Macaca fascicularis EGM_02358 Putative hydrolase RBBP9 [A0A8J8Y8Y8]

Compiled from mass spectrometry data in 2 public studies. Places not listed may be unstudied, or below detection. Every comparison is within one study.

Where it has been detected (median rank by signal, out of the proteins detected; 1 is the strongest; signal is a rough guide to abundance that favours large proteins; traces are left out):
- liver; no. 800 of 4300 (1 study)
- spinal cord; no. 2200 of 5200 (1 study)
- cerebral cortex; no. 2500 of 5300 (1 study)